RSL1D1 Ribosomal L1 domain containing 1, Chlorocebus sabaeus [A0A0D9R7C2]

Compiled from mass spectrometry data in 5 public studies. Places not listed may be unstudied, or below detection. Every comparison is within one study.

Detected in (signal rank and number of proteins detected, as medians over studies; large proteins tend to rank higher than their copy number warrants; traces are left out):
COS-7 cells [#150 of 7900 (1 study)]
Vero E6 cells [#210 of 5100 (2 studies, 170 to 250)]
Vero E6 cells (Chlorocebus sabaeus with Severe acute respiratory syndrome coronavirus 2) [#360 of 4300 (4 studies, 160 to 1100)]